## efp, Elongation factor P, Pseudomonas aeruginosa [Q9HZZ2]

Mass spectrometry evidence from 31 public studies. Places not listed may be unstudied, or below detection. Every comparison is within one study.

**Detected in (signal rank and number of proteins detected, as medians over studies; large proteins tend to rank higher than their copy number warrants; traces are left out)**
  intracellular in epithelial cells (Pseudomonas aeruginosa with Homo sapiens); rank 110 of 4200 (1 study)
  cultured cells (Pseudomonas aeruginosa with Pseudomonas phage WCHPA-P1); rank 140 of 3400 (1 study)
  cultured cells; rank 120 of 2400 (23 studies, middle half 74 to 200)
  cultured cells (Pseudomonas aeruginosa with Pseudomonas phage phiKZ); rank 200 of 3000 (2 studies, 180 to 210)

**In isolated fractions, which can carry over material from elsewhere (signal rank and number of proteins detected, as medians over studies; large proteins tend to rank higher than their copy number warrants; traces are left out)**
  cultured cells, soluble fraction; rank 65 of 2200 (1 study)
  cultured cells, membranes; rank 110 of 3600 (1 study)
  cultured cells, extracellular vesicles; rank 160 of 1800 (1 study)
  cultured cells, cell surface; rank 180 of 930 (1 study)

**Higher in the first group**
  Pseudomonas aeruginosa PA14 cultures; SsoPox W263I lactonase vs inactive SsoPox 5A8: 2.7-fold (n=4)
  Pseudomonas aeruginosa PA14 cultures; SsoPox W263I plus GcL lactonases vs inactive SsoPox 5A8: 3.1-fold (n=4)
  Pseudomonas aeruginosa UCBPP-PA14 cells in MOPS minimal medium; nutrient-replete growth vs 48 h nitrogen starvation: 2.3-fold (n=4)

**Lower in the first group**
  Pseudomonas aeruginosa clinical isolate LESB58 grown in cation-adjusted Mueller-Hinton broth; carbenicillin (4 h) vs untreated 4 h control: 1.9-fold (n=4)
  Pseudomonas aeruginosa PA14 liquid cultures; 6 h vs 1 h of growth: 1.9-fold (n=4)